# Suv3 – ATP-dependent RNA helicase SUV3 homolog, mitochondrial, Drosophila melanogaster

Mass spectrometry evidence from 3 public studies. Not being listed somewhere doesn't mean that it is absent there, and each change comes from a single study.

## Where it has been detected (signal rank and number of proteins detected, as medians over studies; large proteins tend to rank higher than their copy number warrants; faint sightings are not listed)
- larva; no. 1700 of 5000 (1 study)
- prepupa; no. 2600 of 6900 (1 study)

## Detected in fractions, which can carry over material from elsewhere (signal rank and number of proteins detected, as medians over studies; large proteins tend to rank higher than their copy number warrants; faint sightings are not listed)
- S2 cells, lipid droplets; no. 1100 of 4100 (1 study)

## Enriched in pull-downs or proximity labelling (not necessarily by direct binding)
- UV crosslinked vs non-crosslinked [oligo-dT polyA+ RNA pull-downs from Drosophila S2 cells]: 4.4x (n=3)
- formaldehyde crosslinked vs non-crosslinked [oligo-dT polyA+ RNA pull-downs from Drosophila S2 cells]: 10x (n=3)